**Glycine max GLYMA_13G111600, DUF985 domain-containing protein [I1LY74]**

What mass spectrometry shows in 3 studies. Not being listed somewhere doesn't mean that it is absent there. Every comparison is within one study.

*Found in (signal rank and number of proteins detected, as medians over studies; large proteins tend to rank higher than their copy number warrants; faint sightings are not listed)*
- radicle; #910 of 3100 (1 study)
- tofu; #630 of 1300 (1 study)
- leaf; #1500 of 7200 (1 study)